Targeted negative-mode metabolite panel of spleen from 3-month-old male C57BL/6N mice

Spleens were taken from young adult male C57BL/6NCrl mice and snap-frozen. Polar metabolites were extracted in cold methanol and measured against a fixed compound library by targeted triple-quadrupole LC-MS/MS in negative ion mode. The spleen is a blood-rich lymphoid organ that filters blood and recycles red cells.

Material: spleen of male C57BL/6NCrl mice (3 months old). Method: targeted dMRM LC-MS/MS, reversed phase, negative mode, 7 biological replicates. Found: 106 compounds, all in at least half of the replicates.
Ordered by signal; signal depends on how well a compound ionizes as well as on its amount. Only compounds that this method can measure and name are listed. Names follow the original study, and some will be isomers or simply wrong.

Rank	Name
1	Malic acid
2	AMP or dGMP
3	Glutathione
4	Glutamic acid
5	Aspartic acid
6	Glutathione disulfide
7	Glycerol 3-phosphate
8	Taurine
9	UDP-glucose or UDP-galactose
10	UMP
11	Succinic acid
12	Citric acid or Isocitric acid
13	UDP-N-acetylglucosamine
14	Phosphoethanolamine
15	myo-Inositol
16	CMP
17	Uric acid
18	Lactic acid
19	Citramalic acid or 2-Hydroxyglutaric acid
20	Uridine
21	IMP
22	Phenylalanine
23	dGDP or ADP
24	dGTP or ATP
25	Hypoxanthine
26	Sedoheptulose 7-phosphate
27	NAD+
28	Pantothenic acid
29	Xanthine
30	Aconitic acid
31	Tryptophan
32	3-Hydroxybutyric acid
33	N-Acetylglutamic acid
34	Tyrosine
35	Methionine
36	Creatine
37	2-Aminoadipic acid
38	5'-Methylthioadenosine
39	N-Acetylglucosamine 6-phosphate or N-Acetylglucosamine 1-phosphate
40	2-Phosphoglyceric acid
41	UTP
42	S-Adenosylhomocysteine
43	UDP
44	cAMP
45	gamma-Glutamylcysteine
46	Glutamine
47	Sphinganine
48	Quinolinic acid
49	Carbamoylaspartic acid
50	Malonic acid
51	Carnitine
52	Adenylosuccinic acid
53	IDP
54	Threonine
55	Uracil
56	CDP
57	Ketoleucine
58	Itaconic acid
59	Serine
60	ITP
61	3-Methylpyruvic acid
62	Quinic acid
63	Phosphoserine
64	Fructose 1,6-bisphosphate
65	dCMP
66	Deoxyribose 5-phosphate
67	Pyruvic acid
68	4-Hydroxyglutamic acid
69	Salicylic acid
70	Adenine
71	dTDP
72	Glyceric acid
73	Orotic acid
74	dAMP
75	Xanthosine
76	Deoxyuridine
77	Deoxycytidine
78	Mannose or Sorbose
79	Histidine
80	Asparagine
81	N-Acetylneuraminic acid
82	GDP
83	trans-4-Hydroxyproline
84	Maleic acid
85	Arginine
86	Citrulline
87	Allantoin
88	Guanine
89	Adipic acid or Methylglutaric acid or 2,2-Dimethylsuccinic acid
90	Proline
91	Leucine or Isoleucine
92	FAD
93	CTP
94	Argininosuccinic acid
95	Pyridoxal 5'-phosphate
96	GTP
97	NADP+
98	Thymine
99	dADP
100	Dihydroorotic acid
101	Kynurenine
102	Nicotinic acid mononucleotide
103	Cystathionine
104	dCTP
105	GABA
106	Adenosine

Nucleotides and nucleotide sugars are prominent alongside glutathione and TCA-cycle acids, and itaconic acid is detected. Itaconate is made by activated myeloid cells. Because the spleen is full of blood, some of the signal reflects blood cells and plasma.